Title: Danio rerio EWS RNA-binding protein 1b (ewsr1b)

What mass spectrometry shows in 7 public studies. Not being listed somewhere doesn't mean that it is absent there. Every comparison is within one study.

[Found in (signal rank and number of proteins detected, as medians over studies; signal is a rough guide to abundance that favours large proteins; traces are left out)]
- PAC2 cells [rank 620 of 6400 (1 study)]
- larval trunk [rank 1100 of 5700 (1 study)]
- liver [rank 1200 of 5200 (1 study)]
- endothelial cells [rank 1100 of 2000 (1 study)]
- embryo [rank 1800 of 3800 (1 study)]
- atrium [rank 2200 of 5300 (1 study)]
- ventricle [rank 2200 of 5000 (1 study)]

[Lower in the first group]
- whole eyes of adult zebrafish; bbs1 knockout vs wild type: 3.6-fold (n=4)